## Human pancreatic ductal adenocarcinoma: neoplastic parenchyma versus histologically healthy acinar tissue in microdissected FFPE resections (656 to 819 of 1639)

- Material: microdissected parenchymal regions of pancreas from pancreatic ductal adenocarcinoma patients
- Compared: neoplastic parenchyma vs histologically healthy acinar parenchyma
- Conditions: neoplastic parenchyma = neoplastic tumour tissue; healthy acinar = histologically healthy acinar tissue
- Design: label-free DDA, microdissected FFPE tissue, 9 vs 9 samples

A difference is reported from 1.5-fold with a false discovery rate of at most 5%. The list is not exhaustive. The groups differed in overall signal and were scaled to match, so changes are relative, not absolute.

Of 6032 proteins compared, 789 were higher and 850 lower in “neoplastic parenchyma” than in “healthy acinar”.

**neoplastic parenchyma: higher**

| Symbol | Protein id | Name | Fold | Replicates agreeing |
| --- | --- | --- | --- | --- |
| STRIP1 | Q5VSL9 | Striatin-interacting protein 1 | 2.7x | 9/9 |
| CAPN5 | O15484 | Calpain-5 | 2.7x | 9/9 |
| EPS8L1 | Q8TE68 | Epidermal growth factor receptor kinase substrate 8-like protein 1 | 2.7x | 9/9 |
| FERMT1 | Q9BQL6 | Fermitin family homolog 1 | 2.7x | 9/9 |
| GCNT3 | O95395 | Beta-1,3-galactosyl-O-glycosyl-glycoprotein beta-1,6-N-acetylglucosaminyltransferase 3 | 2.7x | 8/9 |
| GSDMB | Q8TAX9 | Gasdermin-B | 2.7x | 8/9 |
| RBBP5 | Q15291 | Retinoblastoma-binding protein 5 | 2.7x | 9/9 |
| LY75 | O60449 | Lymphocyte antigen 75 | 2.7x | 9/9 |
| CYP4F3 | Q08477 | Cytochrome P450 4F3 | 2.7x | 7/9 |
| RTF2 | Q9BY42 | Replication termination factor 2 | 2.7x | 7/8 |
| OASL | Q15646 | 2'-5'-oligoadenylate synthase-like protein | 2.7x | 8/8 |
| CALML4 | Q96GE6 | Calmodulin-like protein 4 | 2.7x | 8/9 |
| STBD1 | O95210 | Starch-binding domain-containing protein 1 | 2.7x | 9/9 |
| CD68 | P34810 | Macrosialin | 2.7x | 9/9 |
| BROX | Q5VW32 | BRO1 domain-containing protein BROX | 2.7x | 9/9 |
| DOCK6 | Q96HP0 | Dedicator of cytokinesis protein 6 | 2.7x | 9/9 |
| SHROOM3 | Q8TF72 | Protein Shroom3 | 2.7x | 9/9 |
| LAMC2 | Q13753 | Laminin subunit gamma-2 | 2.7x | 9/9 |
| PLOD2 | O00469 | Procollagen-lysine,2-oxoglutarate 5-dioxygenase 2 | 2.7x | 8/9 |
| EPHB4 | P54760 | Ephrin type-B receptor 4 | 2.6x | 9/9 |
| MAPRE2 | Q15555 | Microtubule-associated protein RP/EB family member 2 | 2.6x | 9/9 |
| ARL6IP1 | Q15041 | ADP-ribosylation factor-like protein 6-interacting protein 1 | 2.6x | 9/9 |
| RP2 | O75695 | Protein XRP2 | 2.6x | 9/9 |
| LACTB2 | Q53H82 | Endoribonuclease LACTB2 | 2.6x | 9/9 |
| AKR1C3 | P42330 | Aldo-keto reductase family 1 member C3 | 2.6x | 9/9 |
| SRI | P30626 | Sorcin | 2.6x | 8/9 |
| ITGA2 | P17301 | Integrin alpha-2 | 2.6x | 9/9 |
| S100A10 | P60903 | Protein S100-A10 | 2.6x | 9/9 |
| TTYH3 | Q9C0H2 | Protein tweety homolog 3 | 2.6x | 8/9 |
| ABCD3 | P28288 | ATP-binding cassette sub-family D member 3 | 2.6x | 9/9 |
| ANKRD22 | Q5VYY1 | Ankyrin repeat domain-containing protein 22 | 2.6x | 8/9 |
| EEPD1 | Q7L9B9 | Endonuclease/exonuclease/phosphatase family domain-containing protein 1 | 2.6x | 7/7 |
| ATRX | P46100 | Transcriptional regulator ATRX | 2.6x | 9/9 |
| TAGLN2 | P37802 | Transgelin-2 | 2.6x | 9/9 |
| PLOD3 | O60568 | Multifunctional procollagen lysine hydroxylase and glycosyltransferase LH3 | 2.6x | 9/9 |
| INF2 | Q27J81 | Inverted formin-2 | 2.6x | 9/9 |
| MMGT1 | Q8N4V1 | ER membrane protein complex subunit 5 | 2.6x | 5/5 |
| FDX1 | P10109 | Adrenodoxin, mitochondrial | 2.6x | 9/9 |
| TERF2IP | Q9NYB0 | Telomeric repeat-binding factor 2-interacting protein 1 | 2.6x | 7/8 |
| RNASET2 | O00584 | Ribonuclease T2 | 2.6x | 9/9 |
| SPINT2 | O43291 | Kunitz-type protease inhibitor 2 | 2.6x | 8/9 |
| AKAP1 | Q92667 | A-kinase anchor protein 1, mitochondrial | 2.6x | 9/9 |
| EHHADH | Q08426 | Peroxisomal bifunctional enzyme | 2.6x | 9/9 |
| USP7 | Q93009 | Ubiquitin carboxyl-terminal hydrolase 7 | 2.6x | 8/9 |
| DCTPP1 | Q9H773 | dCTP pyrophosphatase 1 | 2.6x | 9/9 |
| UBE2I | P63279 | SUMO-conjugating enzyme UBC9 | 2.6x | 8/9 |
| GSTK1 | Q9Y2Q3 | Glutathione S-transferase kappa 1 | 2.6x | 9/9 |
| SORD | Q00796 | Sorbitol dehydrogenase | 2.5x | 9/9 |
| ETHE1 | O95571 | Persulfide dioxygenase ETHE1, mitochondrial | 2.5x | 9/9 |
| TRIM22 | Q8IYM9 | E3 ubiquitin-protein ligase TRIM22 | 2.5x | 8/9 |
| FAM83H | Q6ZRV2 | Protein FAM83H | 2.5x | 8/9 |
| TMEM165 | Q9HC07 | Putative divalent cation/proton antiporter TMEM165 | 2.5x | 8/9 |
| NHERF2 | Q15599 | Na(+)/H(+) exchange regulatory cofactor NHE-RF2 | 2.5x | 9/9 |
| CORO2A | Q92828 | Coronin-2A | 2.5x | 7/9 |
| SH3BP1 | Q9Y3L3 | SH3 domain-binding protein 1 | 2.5x | 9/9 |
| SNIP1 | Q8TAD8 | Smad nuclear-interacting protein 1 | 2.5x | 8/8 |
| PGAM5 | Q96HS1 | Serine/threonine-protein phosphatase PGAM5, mitochondrial | 2.5x | 9/9 |
| ATP2C1 | P98194 | Calcium-transporting ATPase type 2C member 1 | 2.5x | 9/9 |
| EPPK1 | P58107 | Epiplakin | 2.5x | 8/9 |
| DR1 | Q01658 | Protein Dr1 | 2.5x | 8/8 |
| ARHGEF16 | Q5VV41 | Rho guanine nucleotide exchange factor 16 | 2.5x | 9/9 |
| VAMP7 | P51809 | Vesicle-associated membrane protein 7 | 2.5x | 9/9 |
| EPS8 | Q12929 | Epidermal growth factor receptor kinase substrate 8 | 2.5x | 9/9 |
| ARGLU1 | Q9NWB6 | Arginine and glutamate-rich protein 1 | 2.5x | 7/9 |
| ARF5 | P84085 | ADP-ribosylation factor 5 | 2.5x | 8/9 |
| PON2 | Q15165 | Serum paraoxonase/arylesterase 2 | 2.5x | 9/9 |
| EHBP1 | Q8NDI1 | EH domain-binding protein 1 | 2.5x | 7/7 |
| HLA-G | P17693 | HLA class I histocompatibility antigen, alpha chain G | 2.5x | 8/9 |
| KIF13B | Q9NQT8 | Kinesin-like protein KIF13B | 2.5x | 8/9 |
| ZC3H14 | Q6PJT7 | Zinc finger CCCH domain-containing protein 14 | 2.5x | 8/9 |
| S100A3 | P33764 | Protein S100-A3 | 2.5x | 8/8 |
| MOCS3 | O95396 | Adenylyltransferase and sulfurtransferase MOCS3 | 2.5x | 7/9 |
| SLC25A40 | Q8TBP6 | Mitochondrial glutathione transporter SLC25A40 | 2.5x | 9/9 |
| SYTL2 | Q9HCH5 | Synaptotagmin-like protein 2 | 2.4x | 7/9 |
| DNAH1 | Q9P2D7 | Dynein axonemal heavy chain 1 | 2.4x | 9/9 |
| NHSL3 | Q9P206 | NHS-like protein 3 | 2.4x | 9/9 |
| EHBP1L1 | Q8N3D4 | EH domain-binding protein 1-like protein 1 | 2.4x | 8/9 |
| SCP2D1-AS1 | Q9BR46 | Putative uncharacterized protein SCP2D1-AS1 | 2.4x | 4/4 |
| PRRC2C | Q9Y520 | Protein PRRC2C | 2.4x | 8/9 |
| NOLC1 | Q14978 | Nucleolar and coiled-body phosphoprotein 1 | 2.4x | 9/9 |
| CNTN1 | Q12860 | Contactin-1 | 2.4x | 9/9 |
| RABEP1 | Q15276 | Rab GTPase-binding effector protein 1 | 2.4x | 9/9 |

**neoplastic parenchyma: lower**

| Gene | Protein id | Name | Fold | Replicates agreeing |
| --- | --- | --- | --- | --- |
| METTL16 | Q86W50 | RNA N(6)-adenosine-methyltransferase METTL16 | 2.9x | 8/8 |
| SEH1L | Q96EE3 | Nucleoporin SEH1 | 2.9x | 8/8 |
| CRYAB | P02511 | Alpha-crystallin B chain | 2.9x | 9/9 |
| SLC41A1 | Q8IVJ1 | Solute carrier family 41 member 1 | 2.9x | 5/5 |
| NAA16 | Q6N069 | N-alpha-acetyltransferase 16, NatA auxiliary subunit | 2.9x | 9/9 |
| SND1 | Q7KZF4 | Staphylococcal nuclease domain-containing protein 1 | 2.9x | 9/9 |
| RPL7A | P62424 | Large ribosomal subunit protein eL8 | 2.9x | 9/9 |
| CMA1 | P23946 | Chymase | 2.8x | 9/9 |
| CPA2 | P48052 | Carboxypeptidase A2 | 2.8x | 8/9 |
| SETMAR | Q53H47 | Histone-lysine N-methyltransferase SETMAR | 2.8x | 8/8 |
| DDRGK1 | Q96HY6 | DDRGK domain-containing protein 1 | 2.8x | 9/9 |
| RPL18 | Q07020 | Large ribosomal subunit protein eL18 | 2.8x | 9/9 |
| FAAH | O00519 | Fatty-acid amide hydrolase 1 | 2.8x | 7/8 |
| WDR91 | A4D1P6 | WD repeat-containing protein 91 | 2.8x | 9/9 |
| RPL7 | P18124 | Large ribosomal subunit protein uL30 | 2.8x | 9/9 |
| FTH1 | P02794 | Ferritin heavy chain | 2.8x | 9/9 |
| CCNY | Q8ND76 | Cyclin-Y | 2.8x | 9/9 |
| THNSL1 | Q8IYQ7 | Threonine synthase-like 1 | 2.8x | 9/9 |
| GMPPA | Q96IJ6 | Mannose-1-phosphate guanylyltransferase regulatory subunit alpha | 2.8x | 9/9 |
| NRBP1 | Q9UHY1 | Nuclear receptor-binding protein | 2.8x | 9/9 |
| CFTR | P13569 | Cystic fibrosis transmembrane conductance regulator | 2.8x | 9/9 |
| SBF2 | Q86WG5 | Myotubularin-related protein 13 | 2.8x | 9/9 |
| RPS24 | P62847 | Small ribosomal subunit protein eS24 | 2.8x | 9/9 |
| PPM1F | P49593 | Protein phosphatase 1F | 2.8x | 9/9 |
| NDUFB6 | O95139 | NADH dehydrogenase [ubiquinone] 1 beta subcomplex subunit 6 | 2.8x | 9/9 |
| MLYCD | O95822 | Malonyl-CoA decarboxylase, mitochondrial | 2.8x | 9/9 |
| RPL23 | P62829 | Large ribosomal subunit protein uL14 | 2.8x | 9/9 |
| RPS9 | P46781 | Small ribosomal subunit protein uS4 | 2.7x | 9/9 |
| TBC1D24 | Q9ULP9 | TBC1 domain family member 24 | 2.7x | 9/9 |
| RPL13A | P40429 | Large ribosomal subunit protein uL13 | 2.7x | 9/9 |
| RPS21 | P63220 | Small ribosomal subunit protein eS21 | 2.7x | 9/9 |
| PALM3 | A6NDB9 | Paralemmin-3 | 2.7x | 8/9 |
| HPS6 | Q86YV9 | BLOC-2 complex member HPS6 | 2.7x | 4/4 |
| ALDH1A1 | P00352 | Aldehyde dehydrogenase 1A1 | 2.7x | 8/9 |
| PLRG1 | O43660 | Pleiotropic regulator 1 | 2.7x | 9/9 |
| RBCK1 | Q9BYM8 | RanBP-type and C3HC4-type zinc finger-containing protein 1 | 2.7x | 8/9 |
| VIM | P08670 | Vimentin | 2.7x | 9/9 |
| RPL10 | P27635 | Large ribosomal subunit protein uL16 | 2.7x | 9/9 |
| SDSL | Q96GA7 | Serine dehydratase-like | 2.7x | 9/9 |
| RNASE1 | P07998 | Ribonuclease pancreatic | 2.7x | 8/9 |
| RPL14 | P50914 | Large ribosomal subunit protein eL14 | 2.7x | 9/9 |
| TNS1 | Q9HBL0 | Tensin-1 | 2.7x | 9/9 |
| DNPH1 | O43598 | 5-hydroxymethyl-dUMP N-hydrolase | 2.7x | 9/9 |
| GPR89B | P0CG08 | Golgi pH regulator B | 2.7x | 8/9 |
| DDAH2 | O95865 | Putative hydrolase DDAH2 | 2.7x | 9/9 |
| RPLP0 | P05388 | Large ribosomal subunit protein uL10 | 2.7x | 9/9 |
| EIF2B5 | Q13144 | Translation initiation factor eIF2B subunit epsilon | 2.7x | 8/9 |
| GAA | P10253 | Lysosomal alpha-glucosidase | 2.7x | 9/9 |
| ATP8B3 | O60423 | Phospholipid-transporting ATPase IK | 2.7x | 6/6 |
| RPL38 | P63173 | Large ribosomal subunit protein eL38 | 2.7x | 9/9 |
| TMEM205 | Q6UW68 | Transmembrane protein 205 | 2.7x | 9/9 |
| ACADSB | P45954 | Short/branched chain specific acyl-CoA dehydrogenase, mitochondrial | 2.6x | 9/9 |
| THOP1 | P52888 | Thimet oligopeptidase | 2.6x | 9/9 |
| ASPSCR1 | Q9BZE9 | Tether containing UBX domain for GLUT4 | 2.6x | 8/9 |
| PRCP | P42785 | Lysosomal Pro-X carboxypeptidase | 2.6x | 9/9 |
| MARS2 | Q96GW9 | Methionine--tRNA ligase, mitochondrial | 2.6x | 9/9 |
| RPS29 | P62273 | Small ribosomal subunit protein uS14 | 2.6x | 9/9 |
| LENG9 | Q96B70 | Leukocyte receptor cluster member 9 | 2.6x | 9/9 |
| SLC25A15 | Q9Y619 | Mitochondrial ornithine transporter 1 | 2.6x | 9/9 |
| RPSA | P08865 | Small ribosomal subunit protein uS2 | 2.6x | 9/9 |
| GSDME | O60443 | Gasdermin-E | 2.6x | 7/7 |
| ATP5MK | Q96IX5 | ATP synthase F(0) complex subunit k, mitochondrial | 2.6x | 7/7 |
| PAAF1 | Q9BRP4 | Proteasomal ATPase-associated factor 1 | 2.6x | 6/8 |
| RPL13 | P26373 | Large ribosomal subunit protein eL13 | 2.6x | 9/9 |
| PELO | Q9BRX2 | Protein pelota homolog | 2.6x | 8/9 |
| TINAGL1 | Q9GZM7 | Tubulointerstitial nephritis antigen-like | 2.6x | 9/9 |
| ERLEC1 | Q96DZ1 | Endoplasmic reticulum lectin 1 | 2.6x | 9/9 |
| HYOU1 | Q9Y4L1 | Hypoxia up-regulated protein 1 | 2.6x | 9/9 |
| IPO4 | Q8TEX9 | Importin-4 | 2.6x | 9/9 |
| RAB14 | P61106 | Ras-related protein Rab-14 | 2.6x | 9/9 |
| PLCH1 | Q4KWH8 | 1-phosphatidylinositol 4,5-bisphosphate phosphodiesterase eta-1 | 2.6x | 8/9 |
| BCKDHB | P21953 | 2-oxoisovalerate dehydrogenase subunit beta, mitochondrial | 2.6x | 9/9 |
| CSNK2A2 | P19784 | Casein kinase II subunit alpha' | 2.6x | 9/9 |
| EEF1B2 | P24534 | Elongation factor 1-beta | 2.6x | 9/9 |
| REEP5 | Q00765 | Receptor expression-enhancing protein 5 | 2.6x | 9/9 |
| YTHDC2 | Q9H6S0 | 3'-5' RNA helicase YTHDC2 | 2.6x | 9/9 |
| THBS4 | P35443 | Thrombospondin-4 | 2.6x | 9/9 |
| UFSP2 | Q9NUQ7 | Ufm1-specific protease 2 | 2.5x | 9/9 |
| GMPPB | Q9Y5P6 | Mannose-1-phosphate guanylyltransferase catalytic subunit beta | 2.5x | 8/9 |
| RASAL3 | Q86YV0 | RAS protein activator like-3 | 2.5x | 6/6 |
| OGN | P20774 | Mimecan | 2.5x | 8/9 |
| NARS1 | O43776 | Asparagine--tRNA ligase, cytoplasmic | 2.5x | 9/9 |